## DNAJA3 DnaJ (Hsp40) homolog, subfamily A, member 3, Equus caballus

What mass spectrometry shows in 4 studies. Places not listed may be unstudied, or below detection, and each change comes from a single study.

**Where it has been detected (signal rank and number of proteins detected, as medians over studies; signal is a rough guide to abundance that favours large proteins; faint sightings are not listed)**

left ventricle [no. 1400 of 4500 (1 study)]
right ventricle [no. 1500 of 4600 (1 study)]
left atrium [no. 1600 of 3500 (2 studies, 1500 to 1700)]
right atrium [no. 1900 of 4800 (1 study)]
superficial digital flexor tendon [no. 2400 of 4600 (1 study)]
myofibroblasts [no. 2000 of 3200 (1 study)]
common digital extensor tendon [no. 2300 of 3800 (1 study)]
deep digital flexor tendon [no. 2400 of 3900 (1 study)]